**Homo sapiens Transmembrane protein 185A (TMEM185A) [Q8NFB2]**

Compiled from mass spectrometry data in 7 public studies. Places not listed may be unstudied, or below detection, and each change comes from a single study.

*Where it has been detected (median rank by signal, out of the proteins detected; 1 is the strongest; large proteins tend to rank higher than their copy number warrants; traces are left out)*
  RKO cells  #4300 of 7300 (1 study)
  HEK293 cells  #5100 of 8100 (1 study)
  lymphoma cell lines  #6300 of 9100 (1 study)

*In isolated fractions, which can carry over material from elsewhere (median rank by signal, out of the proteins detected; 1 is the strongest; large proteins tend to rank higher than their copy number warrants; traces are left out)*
  HEK293T cells, lysosomes  #510 of 2600 (1 study)

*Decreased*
  human ReNcell neural stem cells differentiated into neurons; day 18 vs day 0 of neuronal induction, 3D culture: 1.4x (n=2)
  human RPE1 cells arrested in G1 with palbociclib; enlarged cells vs contact-inhibited cells, both in palbociclib for 6 days: 1.5x (n=3)

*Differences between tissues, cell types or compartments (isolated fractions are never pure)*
  Homo sapiens A549 cells; late vs early endosomes, infected without amphotericin B: 1.6x higher (n=3)